Title: RBM42 – RNA-binding protein 42, Homo sapiens (entries 1 to 202 of 607)

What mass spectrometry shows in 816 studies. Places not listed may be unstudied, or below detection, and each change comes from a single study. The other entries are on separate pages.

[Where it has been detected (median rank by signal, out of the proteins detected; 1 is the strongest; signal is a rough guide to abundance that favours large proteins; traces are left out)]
* OV81.2 cells	no. 1100 of 7200 (1 study)
* OVCAR-3 cells	no. 1300 of 8700 (2 studies, 1000 to 1500)
* OV231 cells	no. 1200 of 7200 (1 study)
* H1299 cells	no. 1200 of 5900 (2 studies, 1100 to 1200)
* lentoid bodies	no. 1400 of 8700 (1 study)
* SU.86.86 cells	no. 1400 of 7900 (1 study)
* H1792 cells	no. 860 of 2900 (1 study)
* lymphoma cell lines	no. 1600 of 9100 (1 study)
* 293T cells (Homo sapiens with Severe acute respiratory syndrome coronavirus 2)	no. 1600 of 7600 (1 study)
* SK-OV-3 cells	no. 680 of 1300 (2 studies, 540 to 820)
* T-ALL cells	no. 1300 of 4800 (2 studies, 1100 to 1500)
* neurons	no. 1500 of 5800 (1 study)
* SEM cells	no. 1800 of 8100 (1 study)
* mobilized peripheral blood CD34+ cells	no. 1800 of 8300 (1 study)
* medulloblastoma tumor	no. 1800 of 8300 (1 study)
* IMR-90 cells	no. 1700 of 7500 (1 study)
* double-positive cells	no. 1600 of 5800 (1 study)
* HT-29 cells	no. 1800 of 7500 (5 studies, 1300 to 3300)
* NCI-H23 cells	no. 1500 of 5400 (2 studies, 1400 to 1600)
* neural progenitor cells	no. 1700 of 6500 (4 studies, 1200 to 2200)
* EA.hy926 cells	no. 1900 of 7900 (2 studies, 1300 to 2500)
* DAOY cells	no. 1600 of 5900 (2 studies, 1300 to 2000)
* Flp-In T-REx 293 cells	no. 2000 of 8300 (1 study)
* RC-K8 cells	no. 1900 of 7800 (1 study)
* T-REx-293 cells	no. 1800 of 7100 (2 studies, 1600 to 2100)
* ventricular zone	no. 1100 of 2600 (1 study)
* AML cells	no. 1700 of 5800 (4 studies, 1400 to 1900)
* QBI-293 cells	no. 1800 of 7000 (1 study)
* COR-L24 cells	no. 2000 of 8500 (1 study)
* HEK293 cells	no. 1700 of 6000 (46 studies, middle half 1300 to 2300)
* pancreas	no. 1400 of 4100 (2 studies, 1400 to 1500)
* Hs 578T cells	no. 1700 of 5600 (2 studies, 1100 to 2300)
* trophectoderm-like cells	no. 2100 of 8600 (1 study)
* leukemic stem/progenitor cells	no. 2000 of 7800 (1 study)
* HMC3 cells	no. 2100 of 8100 (2 studies, 1700 to 2500)
* stem cell-derived islets	no. 1600 of 4700 (1 study)
* PEO1 cells	no. 1900 of 6300 (1 study)
* Jurkat cells	no. 1900 of 6500 (13 studies, middle half 1700 to 2700)
* CD4+ T cells	no. 2100 of 7700 (2 studies)
* iPSC-derived dopaminergic neurons	no. 2200 of 8800 (1 study)
* OPM-2 cells	no. 2200 of 8100 (1 study)
* HEK293T cells	no. 1800 of 5700 (37 studies, middle half 1400 to 2100)
* MelJuSo cells	no. 1700 of 5000 (2 studies, 1700 to 1800)
* MKL-1 cells (Homo sapiens with Merkel cell polyomavirus)	no. 1500 of 3900 (1 study)
* MD55A3 cells	no. 2200 of 7700 (1 study)
* AMO-1 cells	no. 1600 of 3900 (2 studies, 1200 to 1900)
* 1321N1 cells	no. 2600 of 11000 (1 study)
* RD cells	no. 2200 of 7700 (2 studies, 1800 to 2500)
* skin tumor	no. 2000 of 6500 (1 study)
* LP-1 cells	no. 2200 of 8100 (1 study)
* 293T cells	no. 1800 of 5400 (2 studies, 1600 to 2000)
* SH-SY5Y cells	no. 2200 of 7500 (13 studies, middle half 2000 to 2900)
* prostate cancer cells	no. 2300 of 8400 (2 studies, 2100 to 2500)
* B cells	no. 1800 of 4900 (2 studies, 660 to 2900)
* lung adenocarcinoma cells	no. 2200 of 7100 (2 studies, 1400 to 2900)
* jejunal enteroids	no. 2100 of 6700 (1 study)
* 451Lu cells	no. 1600 of 4000 (1 study)
* HSC-6 cells	no. 1500 of 3200 (1 study)
* LS174T cells	no. 2000 of 6000 (1 study)
* RPMI-8226 cells	no. 2100 of 6200 (2 studies, 1900 to 2200)
* colon organoids	no. 1800 of 4800 (2 studies, 1300 to 2300)
* HPAC cells	no. 1700 of 4300 (2 studies, 1400 to 2100)
* cultured cancer cells	no. 2400 of 8300 (1 study)
* neural stem cells	no. 2400 of 8400 (2 studies, 2100 to 2800)
* KM12L4a cells	no. 2000 of 5600 (1 study)
* KMS-34 cells	no. 1800 of 4700 (1 study)
* KYSE-270 cells	no. 2400 of 8300 (1 study)
* cortical plate	no. 1400 of 2600 (1 study)
* KCNR cells	no. 2500 of 8700 (1 study)
* LPS141 cells	no. 2200 of 6600 (1 study)
* PNT1A cells	no. 2000 of 5300 (1 study)
* A549-ACE2 cells (Homo sapiens with Severe acute respiratory syndrome-related coronavirus)	no. 2000 of 5700 (1 study)
* coronary artery endothelial cells	no. 1900 of 4800 (2 studies, 1300 to 2400)
* Huh-7 Lunet cells	no. 1400 of 2700 (1 study)
* HUVEC-CS cells	no. 2100 of 5900 (1 study)
* iPSC-derived cardiomyocytes	no. 2200 of 6300 (4 studies, 1600 to 3600)
* intestinal organoid monolayers (Homo sapiens with microbial community)	no. 2200 of 6300 (1 study)
* A549 cells (Homo sapiens with Influenza B virus)	no. 2000 of 5300 (1 study)
* LUHMES cells	no. 1900 of 4700 (2 studies, 1300 to 2500)
* BeWo b30 cells	no. 1700 of 4000 (1 study)
* SW480 cells	no. 2300 of 6900 (7 studies, 1200 to 3800)
* breast cell lines	no. 1300 of 2300 (1 study)
* MEG-01 cells	no. 2400 of 7300 (2 studies, 1800 to 2900)
* AGS cells	no. 2000 of 5300 (3 studies, 1900 to 2200)
* AC16 cells (Homo sapiens with Severe acute respiratory syndrome coronavirus 2)	no. 1800 of 4400 (1 study)
* EBC-1 cells	no. 2000 of 5000 (2 studies, 1100 to 2800)
* spleen	no. 1600 of 3200 (1 study)
* MCF-7 cells	no. 2200 of 6100 (22 studies, middle half 1800 to 2700)
* UT-7 cells	no. 2100 of 5900 (1 study)
* MAST109 cells	no. 2600 of 8700 (1 study)
* PeTa cells	no. 1700 of 3700 (1 study)
* BLM cells	no. 2500 of 7700 (1 study)
* MV4-11 cells	no. 2200 of 6300 (6 studies, 1300 to 3000)
* H4 cells	no. 2000 of 5100 (1 study)
* PSN1 cells	no. 2700 of 8900 (1 study)
* Panc-1 cells	no. 2300 of 6600 (5 studies, 1600 to 3100)
* Huh7 cells (Homo sapiens with Severe acute respiratory syndrome coronavirus 2)	no. 2200 of 5900 (2 studies, 1700 to 2700)
* monocytes	no. 1800 of 3900 (1 study)
* K562 cells	no. 2200 of 6000 (20 studies, middle half 1800 to 2700)
* U1 cells (Homo sapiens with Human immunodeficiency virus 1)	no. 2300 of 6400 (1 study)
* melanoma tumor	no. 1500 of 2700 (1 study)
* A549 cells (Homo sapiens with Severe acute respiratory syndrome coronavirus 2)	no. 1800 of 4100 (4 studies, 1400 to 2100)
* KM12SM cells	no. 2400 of 6700 (1 study)
* medulloblastoma	no. 2500 of 7700 (2 studies, 1800 to 3300)
* glioblastoma cells	no. 2300 of 6400 (5 studies, 2100 to 3500)
* MOLM-13 cells	no. 2200 of 5800 (3 studies, 1100 to 2800)
* KM12 cells	no. 2100 of 5500 (2 studies, 1600 to 2700)
* Hep3B2.1-7 cells	no. 2400 of 6600 (1 study)
* U2OS cells	no. 2400 of 6500 (14 studies, middle half 1900 to 2800)
* HCA2 fibroblasts	no. 1300 of 2000 (1 study)
* T24 cells	no. 1900 of 4400 (4 studies, 1100 to 2900)
* HMy2.C1R cells	no. 2600 of 7700 (1 study)
* Calu-3 cells	no. 2500 of 7400 (2 studies, 2400 to 2700)
* iPSC-derived neurons	no. 2400 of 6800 (6 studies, 1600 to 4600)
* WaGa cells (Homo sapiens with Merkel cell polyomavirus)	no. 1900 of 4200 (1 study)
* SK-MEL-147 cells	no. 2600 of 8000 (1 study)
* KM12C cells	no. 2400 of 6800 (1 study)
* patient-derived glioblastoma cells	no. 1900 of 4100 (1 study)
* Mast97 cells	no. 2800 of 8700 (1 study)
* SF188 cells	no. 1600 of 2800 (1 study)
* colon cancer cells	no. 2300 of 6100 (1 study)
* MDA-MB-231-LM2 cells	no. 2200 of 5600 (1 study)
* HaCaT cells	no. 2800 of 9000 (2 studies, 2100 to 3500)
* A549-ACE2 cells (Homo sapiens with Severe acute respiratory syndrome coronavirus 2)	no. 2200 of 5400 (2 studies, 2100 to 2300)
* HSMM-C3 cells	no. 1900 of 4100 (1 study)
* U-87 MG cells	no. 2700 of 7900 (2 studies, 2000 to 3300)
* gastric cancer cell lines	no. 2600 of 7500 (1 study)
* HCT116 cells	no. 2300 of 5800 (27 studies, middle half 1900 to 2900)
* SeAx cells	no. 1800 of 3500 (1 study)
* VL-17A cells	no. 2400 of 6100 (1 study)
* C-28/I2 cells	no. 1900 of 3800 (1 study)
* VCaP cells	no. 2400 of 6300 (2 studies, 2100 to 2700)
* A549 cells	no. 2400 of 6300 (26 studies, middle half 1800 to 2900)
* CD34+ hematopoietic stem/progenitor cells	no. 2500 of 7000 (1 study)
* A549 cells (Homo sapiens with Simian adenovirus Y25 with Severe acute respiratory syndrome coronavirus 2)	no. 2400 of 6400 (1 study)
* AC16 cells	no. 2500 of 6500 (2 studies, 1800 to 3100)
* C1R cells	no. 1400 of 2200 (1 study)
* BT-20 cells	no. 2800 of 8100 (1 study)
* BE(2)-C cells	no. 2700 of 7400 (1 study)
* hESC-derived organoids	no. 2600 of 7200 (1 study)
* A2780 cells	no. 2600 of 7300 (3 studies, 1100 to 2700)
* A549-ACE2 cells	no. 2300 of 5700 (3 studies, 2100 to 4400)
* Huh7 cells	no. 2700 of 7500 (8 studies, middle half 1800 to 3600)
* MIA PaCa-2 cells	no. 2400 of 6100 (8 studies, middle half 2300 to 2600)
* MO3.13 cells	no. 1500 of 2400 (2 studies, 980 to 2100)
* HAP1 cells	no. 2600 of 7100 (10 studies, middle half 2100 to 3500)
* induced pluripotent stem cells	no. 2700 of 7700 (13 studies, middle half 2100 to 2900)
* skin fibroblasts	no. 2400 of 5700 (3 studies, 2200 to 2400)
* HepG2 cells	no. 2500 of 6200 (19 studies, middle half 1800 to 3000)
* jejunal mucosa	no. 2500 of 6400 (1 study)
* acute myeloid leukemia cells	no. 2100 of 4300 (1 study)
* NLF cells	no. 1900 of 3600 (1 study)
* tonsil	no. 2200 of 5000 (1 study)
* neutrophils	no. 1900 of 3800 (2 studies, 1100 to 2800)
* HL-60 cells	no. 2300 of 5400 (5 studies, 1300 to 3600)
* 1411H cells	no. 1400 of 2100 (1 study)
* cerebral organoids	no. 2300 of 5400 (7 studies, 1000 to 5200)
* EGI-1 cells	no. 2400 of 5800 (1 study)
* iPS cells	no. 2000 of 3800 (4 studies, 1600 to 2200)
* kidney organoids	no. 2000 of 3800 (2 studies, 1400 to 2600)
* RH36 cells	no. 2100 of 4300 (1 study)
* MOLT-4 cells	no. 2400 of 5600 (2 studies)
* RKO cells	no. 2500 of 5900 (5 studies, 2300 to 2900)
* Calu-3 cells (Homo sapiens with Severe acute respiratory syndrome coronavirus 2)	no. 2800 of 7400 (4 studies, 1900 to 3600)
* Ramos cells	no. 2400 of 5500 (4 studies, 1200 to 3100)
* neuroblastoma cells	no. 2000 of 3800 (1 study)
* SK-MEL-2 cells	no. 2600 of 6600 (1 study)
* A375 cells	no. 2500 of 6000 (13 studies, middle half 2400 to 2900)
* EOL-1 cells	no. 2500 of 5900 (1 study)
* blastocyst	no. 2500 of 5800 (1 study)
* A549 cells (Homo sapiens with Human adenovirus C serotype 5)	no. 2400 of 5600 (1 study)
* H1688 cells	no. 1500 of 2200 (1 study)
* DLD-1 cells	no. 2900 of 7800 (4 studies, 1800 to 3600)
* chronic lymphocytic leukemia cells	no. 2000 of 3800 (3 studies, 2000 to 2100)
* MCF7-TR cells	no. 1800 of 3100 (1 study)
* UM-UC-3 cells	no. 2100 of 4100 (2 studies, 1700 to 2400)
* SIG-M5 cells	no. 2500 of 5800 (1 study)
* imBMEP-A cells	no. 1900 of 3500 (1 study)
* H460 cells	no. 2200 of 4800 (2 studies, 1300 to 3200)
* peripheral blood leukemia cells	no. 2500 of 5600 (3 studies, 2300 to 2500)
* CD8+ CAR-T cells	no. 2600 of 6400 (1 study)
* SW1990 cells	no. 2700 of 7000 (1 study)
* RS4;11 cells	no. 2500 of 5800 (1 study)
* HEL92.1.7 cells	no. 2500 of 5800 (1 study)
* MM.1S cells	no. 2500 of 5900 (7 studies, 2000 to 3600)
* LNCaP cells	no. 2600 of 6400 (4 studies, 2200 to 5700)
* LGG275 astrocytoma cells	no. 2400 of 5300 (1 study)
* SupT1 cells	no. 1600 of 2300 (1 study)
* kidney endothelial cells	no. 3100 of 8500 (1 study)
* epidermis	no. 1700 of 2600 (1 study)
* NCI-H1650 cells	no. 1900 of 3300 (1 study)
* A431 cells	no. 3000 of 8000 (2 studies, 2500 to 3500)
* SK-MEL-28 cells	no. 2800 of 7000 (2 studies, 2200 to 3400)
* brain endothelial cells	no. 3100 of 8500 (1 study)
* SCC-25 cells	no. 1900 of 3300 (1 study)
* NB1 cells	no. 3000 of 8300 (2 studies, 1600 to 4500)
* CD34+ bone marrow cells	no. 2100 of 4100 (1 study)
* hematopoietic stem cells	no. 2000 of 3500 (1 study)
* LN-229 cells	no. 1800 of 2900 (1 study)
* iPSC-derived cardiomyocyte differentiation culture	no. 2200 of 4400 (1 study)
* Huh7 cells (Homo sapiens with SARS coronavirus)	no. 2700 of 6500 (1 study)
* SW620 cells	no. 2800 of 6800 (3 studies, 2000 to 2800)